SUN domain-containing protein 2 (SUN2) in Arabidopsis thaliana

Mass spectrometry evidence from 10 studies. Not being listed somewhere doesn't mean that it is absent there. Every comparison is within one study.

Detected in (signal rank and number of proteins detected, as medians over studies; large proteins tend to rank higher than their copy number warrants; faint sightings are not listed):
  whole plant; no. 2400 of 10000 (1 study)
  mature pollen; no. 2000 of 3700 (1 study)
  seedling; no. 3200 of 5800 (1 study)
  seed; no. 5200 of 7800 (1 study)

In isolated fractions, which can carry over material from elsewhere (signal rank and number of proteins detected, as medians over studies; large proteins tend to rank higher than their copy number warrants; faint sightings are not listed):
  leaf nuclei, nuclear extract; no. 180 of 1600 (1 study)
  inflorescence, nuclei-enriched extract; no. 660 of 3200 (1 study)

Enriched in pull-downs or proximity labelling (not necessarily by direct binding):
  streptavidin pull-downs from roots of Arabidopsis thaliana seedlings fed biotin; CASP1-TurboID vs cytosolic TurboID: 9× (n=3)
  streptavidin pull-downs from roots of Arabidopsis thaliana seedlings fed biotin; CASP1-TurboID vs plasma membrane TurboID (SYP122): quantified only in CASP1-TurboID (n=3)
  streptavidin pull-downs from biotin-treated 7-day-old Arabidopsis thaliana seedlings; GBPL3-TurboID-3HA pull-down vs wild-type control pull-down: quantified only in GBPL3 bait (n=2)
  streptavidin pull-downs of biotinylated proteins from 4-day-old Arabidopsis thaliana seedlings; PNET1-TurboID pull-down vs wild type: quantified only in PNET1-TurboID (n=2)
  streptavidin pull-downs from one-week-old Arabidopsis thaliana seedlings; CRWN1-TurboID pull-down vs wild-type control: quantified only in CRWN1 bait (n=3)